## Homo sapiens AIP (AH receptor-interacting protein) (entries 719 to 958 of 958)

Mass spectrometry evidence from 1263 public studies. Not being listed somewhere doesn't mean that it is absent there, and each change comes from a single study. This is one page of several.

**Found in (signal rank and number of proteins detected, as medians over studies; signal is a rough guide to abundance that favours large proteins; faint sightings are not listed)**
cardiac microtissue | #2000 of 3300 (1 study)
HGEK-16 gingival keratinocytes (Homo sapiens with Aggregatibacter actinomycetemcomitans) | #2000 of 3300 (1 study)
liver | #2400 of 4900 (15 studies, middle half 2000 to 2700)
HFF-1 cells (Homo sapiens with Monkeypox virus) | #1900 of 3000 (1 study)
UPMM2 cells | #1900 of 3000 (1 study)
neural stem cell spheroids | #1800 of 2600 (1 study)
sputum | #1800 of 2600 (1 study)
primary hepatocytes | #2600 of 5400 (2 studies, 2400 to 2800)
jejunal enterocytes | #2800 of 6200 (1 study)
adipose-derived stem cells | #2000 of 3100 (1 study)
HK-2 cells | #2400 of 4600 (2 studies, 2400 to 2500)
LGG275 astrocytoma cells | #2600 of 5300 (1 study)
interventricular septum | #2700 of 5400 (1 study)
meninges | #2000 of 3100 (1 study)
SK-HEP-1 cells | #2200 of 3600 (1 study)
embryonic stem cells | #3100 of 7200 (5 studies, 1900 to 3500)
low-density neutrophils | #2100 of 3200 (1 study)
pancreas | #2900 of 6200 (3 studies, 1400 to 3500)
honeycomb cyst airway | #2200 of 3500 (1 study)
myoblasts (Homo sapiens with Zika virus) | #2100 of 3300 (1 study)
hepatic stellate cells | #3000 of 6400 (1 study)
olfactory mucosa | #2200 of 3300 (1 study)
cytotrophoblast progenitor cells | #2000 of 2900 (1 study)
C3A cells | #2200 of 3400 (1 study)
muscle-tendon tissue | #2100 of 3000 (1 study)
hepatocyte spheroids | #2200 of 3200 (1 study)
astrocytes | #2500 of 4000 (3 studies, 500 to 2500)
rectal cancer | #2500 of 4000 (1 study)
proximal tubular epithelial cells | #3100 of 6400 (1 study)
heart | #2600 of 4200 (3 studies, 1000 to 2800)
induced hepatocytes | #3100 of 5900 (1 study)
soleus muscle | #2400 of 3600 (1 study)
ovarian carcinoma | #2700 of 4400 (1 study)
H460 cells | #3300 of 6500 (1 study)
jejunal mucosa | #3300 of 6400 (1 study)
iPSC-derived midbrain progenitor cells | #3300 of 6700 (1 study)
parietal cortex | #2500 of 3700 (1 study)
lung microvascular endothelial cells | #2800 of 4600 (1 study)
skeletal muscle | #2500 of 3700 (4 studies, 1300 to 3200)
GP2d cells | #3300 of 6200 (1 study)
hepatocytes | #2800 of 4500 (3 studies, 2800 to 3500)
metastatic pancreatic ductal adenocarcinoma tumor | #3600 of 7000 (1 study)
valve interstitial cells | #3800 of 7600 (1 study)
fibroblasts (Homo sapiens with Human betaherpesvirus 5) | #3700 of 6900 (1 study)
bile duct | #3000 of 4600 (1 study)
N/TERT-1 keratinocytes | #4800 of 6900 (1 study)

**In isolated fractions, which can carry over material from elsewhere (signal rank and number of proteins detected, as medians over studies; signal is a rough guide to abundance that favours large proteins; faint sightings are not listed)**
HEK293F cells, cytoplasm | #630 of 5700 (1 study)
BLaER1 cells, chromatin | #600 of 4800 (1 study)
MDA-MB-231 cells, nucleus | #660 of 4600 (1 study)
SU-DHL-5 cells, chromatin | #580 of 3400 (1 study)
MDA-MB-231 cells, membranes | #660 of 4300 (1 study)
fibroblasts, cytosol | #820 of 6100 (1 study)
HEK293 cells, soluble fraction | #710 of 4300 (1 study)
fibroblasts, cytosol (Homo sapiens with Murine respirovirus) | #850 of 5900 (1 study)
Jurkat cells, extracellular vesicles | #790 of 4600 (1 study)
MDA-MB-231 cells, culture medium | #650 of 3000 (1 study)
MDA-MB-231 cells, cytosol | #780 of 4200 (1 study)
HEK293 cells, cytosol | #750 of 3500 (1 study)
foreskin fibroblasts, cytoplasm | #1000 of 5900 (1 study)
neuroblastoma xenograft, plasma membrane | #880 of 4400 (1 study)
apoptotic bodies, extracellular vesicles | #670 of 2200 (1 study)
NBL-S cells, plasma membrane | #980 of 4800 (1 study)
IMR-90 cells, soluble fraction | #1300 of 7100 (1 study)
NGP cells, plasma membrane | #1200 of 5500 (1 study)
engineered vascular tissue, soluble extract | #1400 of 8100 (1 study)
lung cancer cell lines, culture medium | #1000 of 4100 (1 study)
spinal cord, synaptoneurosomes | #1200 of 5500 (1 study)
LAPC-4 cells, extracellular vesicles | #1200 of 5600 (1 study)
iPSC-derived motor neurons, synaptosomes | #990 of 3300 (1 study)
engineered vascular tissue, ECM-enriched extract (guanidine) | #1500 of 7800 (1 study)
brain white matter, myelin | #1200 of 4600 (1 study)
NB-EBC1 cells, plasma membrane | #1300 of 5000 (1 study)
LS1034 cells, culture medium | #1400 of 5700 (1 study)
HEK293F cells, nucleus | #1500 of 5100 (1 study)
K562 cells, NP-40-soluble fraction | #1500 of 5400 (1 study)
cerebral cortex, microvessels | #1700 of 6100 (1 study)
IMR-90 cells, insoluble fraction | #2000 of 7300 (1 study)
angular gyrus, sarkosyl-insoluble fraction | #2100 of 7500 (1 study)

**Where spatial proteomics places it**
cytosol | U2OS cells, Flp-In 293 cells, HEK293 cells, SGBS adipocytes, SGBS preadipocytes, THP-1 cells, CFBE41o- cells, A549 cells

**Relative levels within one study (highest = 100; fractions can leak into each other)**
haematopoietic and lymphoid cancer cell lines 100, prostate cancer cell lines 56, thyroid cancer cells 51, stomach cancer cell lines 51, down to biliary tract cancer cell lines 27
foreskin fibroblasts 100, embryoid bodies 84, induced pluripotent stem cells 55
HT-29 cells 100, RKO cells 84, induced pluripotent stem cells 41
ECRF24 cells 100, Caki-1 cells 64, Caki-2 cells 56, ACHN cells 38, down to A-498 cells 34
ME-1 cells 100, KG-1a cells 94, MV4-11 cells 74, MM1 cells 73, down to U-937 cells 39
A375 cells 100, SK-MEL-1 cells 66, SH-4 cells 61, RPMI-7951 cells 55, down to G-361 cells 31
TT cells 100, COR-L24 cells 74, KYSE-270 cells 33, SU.86.86 cells 25
SNU-387 cells 100, Huh7 cells 44, Hep3B cells 33, PH5CH hepatocytes 23, down to HuH-6 cells 6
NCI-H1975 cells 100, Jurkat cells 50, MCF7 cells 44, SK-MEL-147 cells 41, down to K562 cells 20
lung cancer cell lines culture medium 100, colorectal cancer cell lines culture medium 65, pancreatic cancer cell lines culture medium 56, cancer-associated fibroblasts culture medium 56
SNU-387 cells 100, Huh7 cells 44, Hep3B cells 34, PH5CH-LTm cells 28, down to Huh-6 cells 6
NCI-H23 cells culture medium 100, NCI-H1975 cells culture medium 66, NCI-H1437 cells culture medium 38
PANC-1 cells 100, PANC-1 and stellate cell co-culture 78, pancreatic stellate cells 14
CaOV3 cells 100, KURAMOCHI cells 84, OVSAHO cells 83, SK-OV-3 cells 72, down to JHOC-5 cells 36
gastric tumor tissue immune cells 100, gastric tumor stroma 50, gastric tumor tissue 29
fractions of neural stem cells: cytosol 100, whole 95, nucleus 38
MDA-MB-231 cells 100, BT-549 cells 55, MCF10A cells 36
fractions of HEK293T cells: whole 100, microsomes 70, REEP5-positive ER membrane vesicles 33
fractions of MDA-MB-231 cells: small extracellular vesicles 100, blebbisomes 83, motile vesicles 67, large extracellular vesicles 48

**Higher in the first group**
human 22Rv1 prostate cancer cells expressing CRISPRi | PTGES3 CRISPRi knockdown vs control sgRNA | 1.5x (n=3)
human BT-549 breast cancer cells vs human MCF-10A breast epithelial cells | BT-549 triple-negative breast cancer cells vs non-tumorigenic MCF-10A cells | 1.5x (n=9)
human C3A hepatocellular carcinoma cells | 3D culture vs 2D culture | 1.7x (n=3)
human Calu-3 cells | SARS-CoV-2 infection (24 h) vs mock | 1.6x (n=3)
human cerebral organoids derived from stem cells | day 43 vs day 0 of differentiation | 1.4x (n=4)
embryoid bodies differentiated from human hi12 iPSCs vs human hi12 induced pluripotent stem cells | embryoid bodies vs iPSCs | 1.5x (n=3)
esophageal biopsies from people | active eosinophilic esophagitis vs controls without active disease | 1.7x (n=15)
esophageal biopsies from humans | Barrett's esophagus vs normal esophagus | 2.1x (n=5)
microdissected parenchymal regions of pancreas from pancreatic ductal adenocarcinoma patients | neoplastic parenchyma vs histologically healthy acinar parenchyma | 1.5x (n=9)
human hiPSC-derived Ngn2-induced neurons vs human hiPSCs | Ngn2-induced neurons (18 days) vs hiPSCs | 2.5x (n=2)
H9 human embryonic stem cells differentiating into induced neurons by NGN2 induction | day 1 vs day 0 of neuronal differentiation | 1.6x (n=2)
H9 human embryonic stem cells differentiating into induced neurons by NGN2 induction | day 2 vs day 0 of neuronal differentiation | 2x (n=2)
H9 human embryonic stem cells differentiating into induced neurons by NGN2 induction | day 4 vs day 0 of neuronal differentiation | 2.2x (n=2)
H9 human embryonic stem cells differentiating into induced neurons by NGN2 induction | day 6 vs day 0 of neuronal differentiation | 2.3x (n=2); this study has 3 more such comparisons
human iPSC-derived NGN2-induced glial-free excitatory neurons (igNeurons) differentiated from iPSCs | 9 days of differentiation vs undifferentiated iPSCs | 1.8x (n=3)
human iPSC-derived cells carrying doxycycline-inducible NGN2, cultured feeder-free | day 7 of neuronal induction vs undifferentiated iPSCs | 3.1x (n=3)
human iPSC-derived cells carrying doxycycline-inducible NGN2, cultured feeder-free | day 14 of neuronal induction vs undifferentiated iPSCs | 2.5x (n=3)
laser-microdissected inner epidermis (excluding stratum corneum) of human skin biopsies | lesional psoriasis skin vs healthy control skin | 1.6x (n=8)
human iPSC-derived cardiomyocytes | day 60 vs day 5 of maturation, cTnC D65A mutant | 2.4x (n=3)
human iPSC-derived endothelial cells vs human induced pluripotent stem cells | iPSC-derived endothelial cells (day 21) vs undifferentiated iPSCs | 2.2x (n=3)
human induced pluripotent stem cells differentiated into keratinocytes in culture | passage 0 vs day 17 of differentiation | 1.6x (n=5)
human KOLF2.1J iPSCs differentiated into neurons in culture | day 3 of neuronal differentiation vs undifferentiated iPSCs | 2.1x (n=5)
human KOLF2.1J iPSCs differentiated into neurons in culture | day 7 of neuronal differentiation vs undifferentiated iPSCs | 2.1x (n=5)
human KOLF2.1J iPSCs differentiated into neurons in culture | day 10 of neuronal differentiation vs undifferentiated iPSCs | 3.4x (n=5)
human KOLF2.1J iPSCs differentiated into neurons in culture | day 14 of neuronal differentiation vs undifferentiated iPSCs | 3.7x (n=5); this study has 2 more such comparisons
human NGN3-inducible iPSC-derived neurons (NGN3m line) differentiated in culture | day 3 vs day 0 of doxycycline-induced NGN3 differentiation | 2.3x (n=3)
human NGN3-inducible iPSC-derived neurons (NGN3m line) differentiated in culture | day 5 vs day 0 of doxycycline-induced NGN3 differentiation | 1.8x (n=3)
human K029A melanoma cells | chronic BRAF-inhibitor resistant vs parental, both DMSO-treated | 1.6x (n=3)
human LUHMES cells differentiated towards neurons in culture | day 15 of differentiation vs day 0, wild type | 1.7x (n=3)
human MDA-MB-231 breast cancer cells vs human MCF-10A breast epithelial cells | MDA-MB-231 triple-negative breast cancer cells vs non-tumorigenic MCF-10A cells | 2.8x (n=9)
3D neural stem cell spheroids derived from human SBAD2 iPSCs by neural induction vs human SBAD2 induced pluripotent stem cells | day 21 neural stem cells vs day 0 iPSCs | 1.6x (n=5)
pancreatic cells differentiated in vitro from human embryonic stem cell line HUES8 | day 59 duct-like organoids vs day 13 pancreatic progenitors | 1.3x (n=3)
human PC3 prostate cancer cells vs human RWPE-1 benign prostate epithelial cells | PC3 prostate cancer cells vs benign RWPE-1 cells, both in MEM | 3.1x (n=3)
human RD embryonal rhabdomyosarcoma cells | STAU1 knockdown vs control | 2.2x (n=3)

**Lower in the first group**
primary B cells isolated from human peripheral blood and cultured | EBV infection (7 days) vs uninfected | 1.4x (n=3)
primary B cells isolated from human peripheral blood and cultured | EBV infection (14 days) vs uninfected | 1.4x (n=3)
primary B cells isolated from human peripheral blood and cultured | EBV infection (28 days) vs uninfected | 1.3x (n=3)
human bone marrow-derived mesenchymal stromal cells expanded in culture | adipogenic differentiation (14 days) vs undifferentiated | 2.9x (n=5)
brain tissue from human donors | c9+FTLD-TDP vs healthy control | 2.9x (n=10)
10-week cortical organoids differentiated from human induced pluripotent stem cells vs human induced pluripotent stem cells (UCLiOO017-A-1 line) | cortical organoids (BrainPhys medium) vs undifferentiated iPSCs | 1.7x (n=3)
human DLD-1 colorectal cancer cells | WEHI-092 (10 µM, 6 h) vs DMSO | 1.5x (n=5)
human DLD-1 colorectal adenocarcinoma cells | WEHI-092 (6 h) vs DMSO | 1.5x (n=5)
frontal cortex tissue homogenates from human donors | cerebral amyloid angiopathy vs non-demented controls (Braak 0-3) | 1.6x (n=5)
human HMC3 microglial cells | narciclasine (24 h) vs DMSO | 1.5x (n=3)
human induced pluripotent stem cells 201B7 vs human dermal fibroblasts HDF1388 in culture | iPSC 201B7 vs parental dermal fibroblasts | 3x (n=3)
human Ff-I01 iPSCs differentiated into hepatocyte-like cells in 2D culture | day 7 of differentiation vs day 0 iPSCs | 1.6x (n=3)
human Ff-I01 iPSCs differentiated into hepatocyte-like cells in 2D culture | day 9 of differentiation vs day 0 iPSCs | 1.5x (n=3)
human Ff-I01 iPSCs differentiated into hepatocyte-like cells in 2D culture | day 11 of differentiation vs day 0 iPSCs | 1.7x (n=3)
human Ff-I01 iPSCs differentiated into hepatocyte-like cells in 2D culture | day 13 of differentiation vs day 0 iPSCs | 2x (n=3)
human Ff-I01 iPSCs differentiated into hepatocyte-like cells in 2D culture | day 17 of differentiation vs day 0 iPSCs | 2.5x (n=2)
human jejunal enteroids derived from adult stem cells | apical-out suspension culture vs Matrigel culture, both in differentiation medium for 6 days | 2.1x (n=4)
primary human myotubes differentiated in culture from skeletal muscle myoblasts in serum-free medium | day 10 vs day 1 of differentiation, with IGF1 | 1.6x (n=4)
human PaTu-8902 pancreatic cancer cells | 500 nM brequinar (7 days) vs DMSO | 1.4x (n=3)
human RPE1 cells arrested in G1 with palbociclib | enlarged cells vs contact-inhibited cells, both in palbociclib for 6 days | 1.3x (n=3)
human SH-SY5Y neuroblastoma cells | differentiated vs undifferentiated, wild type | 1.7x (n=3)
human SH-SY5Y neuroblastoma cells | retinoic acid in 10% FBS for 6 days vs undifferentiated | 2.2x (n=3)
human SH-SY5Y neuroblastoma cells | retinoic acid then retinoic acid plus TPA in 10% FBS for 6 days vs undifferentiated | 1.5x (n=3)
human SH-SY5Y neuroblastoma cells | retinoic acid in 3% FBS for 6 days vs undifferentiated | 1.8x (n=3)
human SH-SY5Y neuroblastoma cells | differentiation for 10 days vs undifferentiated, wild type | 1.7x (n=3)
human U-2 OS osteosarcoma cells | CPSF6 knockdown vs non-silencing control, both at 39 °C | 1.5x (n=4)

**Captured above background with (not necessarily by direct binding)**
glutathione-Sepharose pull-downs from human 293T cell lysate | GST-Spike tail (1237-1273) pull-down vs GST alone | quantified only in Full tail (n=3)
anti-FLAG pull-downs from human AC16 cardiomyocytes | FLAG-PLIN5 pull-down vs FLAG-β-Gal pull-down | quantified only in PLIN5 wt IP (n=3)
anti-FLAG pull-downs from human AC16 cardiomyocytes | FLAG-PLIN5(Δ461-463) pull-down vs FLAG-β-Gal pull-down | quantified only in PLIN5 Δ461-463 IP (n=3)
GFP pull-downs from human cells | full-length MKLP2-GFP pull-down vs GFP alone | 2.7x (n=3)
streptavidin pull-downs of biotinylated proteins from human cells with doxycycline-inducible TurboID fusions | RAF1-TurboID vs GFP-TurboID, both in full medium | 5x (n=3)
streptavidin pull-downs of biotinylated proteins from human cells with doxycycline-inducible TurboID fusions | RAF1-TurboID vs GFP-TurboID, both serum starved for 20 h | 4.3x (n=3)
streptavidin pull-downs of biotinylated proteins from human cells with doxycycline-inducible TurboID fusions | RAF1-TurboID vs GFP-TurboID, both amino acid starved for 30 min | 7x (n=3)
streptavidin pull-downs of biotinylated proteins from human cells with doxycycline-inducible TurboID fusions | RAF1 K375M-TurboID vs GFP-TurboID, both in full medium | 32x (n=3); this study has 5 more such comparisons
streptavidin pull-downs of BN2-labeled proteins from human cells with doxycycline-inducible APEX2-ILK | APEX2-ILK induced vs not induced | 2.3x (n=3)
streptavidin pull-downs of mitochondrial fractions from human cultured cells expressing TurboID (BF) fusions | ATP5A pull-down vs mitochondrial-targeted control, empty vector, DMSO | quantified only in ATP5A empty DMSO (n=3)
streptavidin pull-downs of BioID-labelled proteins from human Flp-In T-REx 293 cells | PIH1D1 BioID vs EGFP BioID, with FBS | quantified only in PIH1D1 FBS (n=3)
streptavidin pull-downs of BioID-labelled proteins from human Flp-In T-REx 293 cells | PIH1D1 BioID vs EGFP BioID, starvation | quantified only in PIH1D1 starved (n=3)
streptavidin BioID pull-downs from human HEK293 T-REx Flp-In cells | METTL3-BirA* (C-terminal) pull-down vs NLS-BirA* | quantified only in METTL3 C-term (n=4)
anti-Strep pull-downs from human HEK293 Flp-In T-REx cells inducibly expressing SH-tagged bait | SH-SZT2 pull-down (starved) vs SH-GFP pull-down | 6.6x (n=6)
streptavidin pull-downs of probe-labeled proteins from HEK293 cell lysate | 10 µM P4:30 probe vs DMSO without probe | 3.2x (n=4, technical repeats)
streptavidin pull-downs from human HEK293 cells | BirA*Flag-tLT330 pull-down vs BirA*Flag alone | 2.5x (n=3)
streptavidin pull-downs of biotinylated proteins from human HEK293 DPP9 knockout Flp-In T-REx cells | HA-miniTurboID-DPP9 S730A pull-down vs cells without bait, both with thapsigargin | 15x (n=2)
antibody-guided proximity-labeling pull-downs from human HEK293T cells | anti-TOMM20 antibody vs control IgG | 6.2x (n=3)
Halo-tag affinity purifications from transiently transfected human 293T cells | Halo-SAP25 1-200 pull-down vs Halo alone | quantified only in SAP25 1-200 (n=2)
Halo-tag affinity purifications from transiently transfected human 293T cells | Halo-SAP25 LL149-150AA pull-down vs Halo alone | quantified only in SAP25 LL149-150AA (n=3)
anti-GFP pull-downs from human HEK293T cells transiently expressing GFP-fusion proteins | GFP-TRIB2 pull-down vs GFP alone | 2.8x (n=3)
human 293T cells expressing APEX2 alone or APEX2-tagged ER exit site components | APEX2-SEC16A vs APEX2 alone, in TECPR2 mutant cells | quantified only in MUT SEC16A (n=4)
human 293T cells expressing APEX2 alone or APEX2-tagged ER exit site components | APEX2-SEC31A vs APEX2 alone, in TECPR2 mutant cells | quantified only in MUT SEC31A (n=4)
streptavidin pull-downs from human HEK293T (Flp-In T-REx 293) cells with tetracycline-induced expression of the biotin ligase BirA*, grown with biotin | PSMC2-BirA* pull-down vs BirA* alone | 5.3x (n=4)
anti-Flag pull-downs from human HEK293T cells | Flag-p62 pull-down vs empty vector pull-down | 11x (n=3)
anti-GFP pull-downs from human HEK293T cells transfected with GFP constructs | BBS6-GFP pull-down vs GFP alone | quantified only in BBS6 bait (n=4)
WEL028 probe streptavidin pull-downs from human HL-60 cells differentiated towards macrophages with PMA (16 nM, 48 h) | WEL028 (1 µM, 48 h) probe pull-down vs DMSO vehicle, FES S700C knock-in | quantified only in S700C WEL028 (n=3)
streptavidin pull-downs of biotinylated proteins from human HMC-1.2 mast cell leukemia cells expressing IRE1α-TurboID vs streptavidin pull-downs of biotinylated proteins from human HMC-1.2 mast cell leukemia cells expressing V5-TurboID | IRE1α-TurboID vs V5-TurboID control, both with DMSO | quantified only in IRE1a DMSO (n=3)
streptavidin pull-downs of biotinylated proteins from human HMC-1.2 mast cell leukemia cells expressing IRE1α-TurboID vs streptavidin pull-downs of biotinylated proteins from human HMC-1.2 mast cell leukemia cells expressing V5-TurboID | IRE1α-TurboID vs V5-TurboID control, both with tunicamycin | 56x (n=3)
streptavidin pull-downs of biotinylated proteins from human HMC-1.2 mast cell leukemia cells expressing IRE1β-TurboID vs streptavidin pull-downs of biotinylated proteins from human HMC-1.2 mast cell leukemia cells expressing V5-TurboID | IRE1β-TurboID vs V5-TurboID control, both with DMSO | quantified only in IRE1b DMSO (n=3)
streptavidin pull-downs of biotinylated proteins from human HMC-1.2 mast cell leukemia cells expressing IRE1β-TurboID vs streptavidin pull-downs of biotinylated proteins from human HMC-1.2 mast cell leukemia cells expressing V5-TurboID | IRE1β-TurboID vs V5-TurboID control, both with tunicamycin | 120x (n=3)
anti-HA pull-downs from human HT29 colorectal cancer cells with doxycycline-induced transgene | POU5F1B-HA pull-down vs GFP control | 2.4x (n=3)
anti-FLAG pull-downs from human Huh7 cells | ATG7(2) pull-down vs empty vector pull-down | 2.6x (n=3)
anti-FLAG pull-downs from human Huh7 cells | ATG7(2) pull-down vs uninduced control pull-down | 3.6x (n=3)
ChIP pull-downs of crosslinked chromatin from human Jurkat cells | MYB ChIP vs IgG ChIP, both DMSO-treated | 2.4x (n=4)
ChIP pull-downs of crosslinked chromatin from human Jurkat cells | MYB ChIP vs IgG ChIP, both dTAG-treated | 2.3x (n=4)
BAR pull-downs from human MCF7 cells | ERα BAR vs no-primary-antibody control | 2.9x (n=3)
anti-GFP pull-downs from human hTERT-RPE1 WDR34-knockout cells stably expressing GFP-tagged proteins | GFP-WDR34 full-length pull-down vs GFP alone | 6.4x (n=2)
GFP-trap pull-downs from human RPE1 WDR34-knockout cells stably expressing GFP-tagged proteins, after DSP cross-linking | GFP-WDR34 wild type pull-down vs GFP alone | 2.2x (n=3)
GFP-Trap pull-downs from human RPE1 WDR34 knockout cells stably expressing GFP-tagged proteins | GFP-WDR34 wild type pull-down vs GFP alone | 3.6x (n=2)
streptavidin pull-downs from human SH-SY5Y cells stably expressing myc-APEX2-CCNF | APEX2-CCNF biotinylation with biotin-phenol vs without biotin-phenol | 5.1x (n=3)
anti-FLAG pull-downs from human SW620 colon cancer cells | Flag-Tet2CD pull-down vs empty vector pull-down | 2.4x (n=3, technical repeats)
BioID proximity-labelled proteins from human T-REx HEK293 cells | Env BioID vs negative control | 5x (n=4)
streptavidin pull-downs from human U2OS Flp-In T-REx cells expressing TurboID fusions, induced with tetracycline for 24 h | TurboID-Δ133p53α pull-down vs TurboID alone | quantified only in Δ133p53α (n=3)
streptavidin pull-downs from human U2OS Flp-In T-REx cells expressing TurboID fusions, induced with tetracycline for 24 h | TurboID-Δ133p53β pull-down vs TurboID alone | quantified only in Δ133p53β (n=3)
streptavidin pull-downs from human U2OS Flp-In T-REx cells expressing TurboID fusions, induced with tetracycline for 24 h | TurboID-Δ40p53α pull-down vs TurboID alone | quantified only in Δ40p53α (n=3)
anti-Myc pull-downs from human U87MG glioblastoma cells transfected with Myc-tagged PKC alpha constructs | Myc-PKC alpha wild-type pull-down vs empty vector pull-down | 4x (n=3)
anti-Myc pull-downs from human U87MG glioblastoma cells transfected with Myc-tagged PKC alpha constructs | Myc-PKC alpha D463H pull-down vs empty vector pull-down | 4x (n=3)

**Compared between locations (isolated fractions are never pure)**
Homo sapiens | primary adipocytes vs stromal vascular fraction | 1.9x lower (n=7)
Homo sapiens CD4+ T cells | nucleus vs cytosol, resting cells | 3.6x lower (n=3)
Homo sapiens CD4+ T cells | membrane/organelle fraction vs cytosol, resting cells | 2.7x lower (n=3)
cortical brain tissue of healthy adult humans | isolated cerebral vessels vs bulk cortical tissue | 2.3x lower (n=4)
Homo sapiens cultured cells | nucleus vs cytoplasm in mock-infected cells | 4.6x lower (n=4)
laser-capture microdissected formalin-fixed lung tissue from humans | epithelium overlying fibroblastic foci vs IPF alveoli | 1.5x lower (n=11)
laser-microdissected epithelial cells from human fallopian tube lesions and high-grade serous carcinoma | FOXJ1-positive vs FOXJ1-negative epithelium | 1.6x lower (n=25)
laser-capture microdissected formalin-fixed lung tissue from humans | fibroblastic foci vs IPF alveoli | 2.2x lower (n=12)
Homo sapiens | fibroblasts vs iPSCs | 1.8x higher (n=3)
Homo sapiens | foreskin fibroblasts vs H9 embryonic stem cells | 1.4x higher (n=3)
Homo sapiens foreskin fibroblasts | nuclear vs cytoplasmic fraction, mock-infected | 4.4x lower (n=3)
Homo sapiens | HCT116 vs HCT15 cells, both with BSA vehicle | 2.5x higher (n=6)
Homo sapiens HEK293F cells | nuclear fraction vs cytoplasmic fraction | 2.6x lower (n=4)
human HEK293T cells expressing cleavable epitope-tagged REEP5 | microsomes vs cell lysate | 1.4x lower (n=3)
human HEK293T cells expressing cleavable epitope-tagged SEC61b | microsomes vs cell lysate | 1.9x lower (n=3)
Homo sapiens | HepG2 cells vs PH5CH hepatocytes | 2.5x lower (n=3)
Homo sapiens | HLE cells vs PH5CH hepatocytes | 1.5x lower (n=3)
Homo sapiens | HT-29 cells vs iPSCs | 2.4x higher (n=3)
Homo sapiens | Huh-7 Lunet hepatoma cells vs HEK293 cells | 1.7x higher (n=4)
Homo sapiens | hiPS cells vs HEK293 cells, both carrying inducible KRAB-dCas9 | 2.8x lower (n=3)
laser-microdissected formalin-fixed paraffin-embedded lung sections from people with idiopathic pulmonary fibrosis | blood vessels vs alveoli | 6.5x higher (n=3)
Homo sapiens | MCF-7 vs HEK293 cells | 1.6x higher (n=3)
Homo sapiens | monocytes vs CD8+ T cells | 1.7x lower (n=4)
human neural stem cells | nucleus vs whole cell input | 2.5x lower (n=4)
human neural stem cells | nucleus vs cytosol | 2.6x lower (n=4)
Homo sapiens | islets vs exocrine tissue, non-pregnant | 1.6x higher (n=6)
Homo sapiens | PC3 vs 22RV1 cells, both vehicle controls in full medium | 2x higher (n=2)
Homo sapiens | RKO cells vs iPSCs | 2x higher (n=3)
Homo sapiens | SCC-25 cells vs HSC-6 cells | 1.6x lower (n=3)
Homo sapiens | fibroblast-like synoviocytes vs mesenchymal stromal cells | 1.7x higher (n=5)
Homo sapiens trophectoderm stem cells | extruded nanovesicles vs whole cell lysate | 3.4x lower (n=5)
Homo sapiens trophectoderm stem cells | extracellular vesicles vs whole cell lysate | 1.5x lower (n=6)

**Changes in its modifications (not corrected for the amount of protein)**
K210 acetylation (O00170): human HAP1 cells | HDAC3 knockout with catalytically inactive HDAC3 vs wild type | 1.3x lower (n=3)
S43 phosphorylation (O00170): human HEL erythroleukemia cells carrying JAK2 V617F | YBX1 shRNA knockdown vs non-targeting shRNA | 3.8x higher (n=4)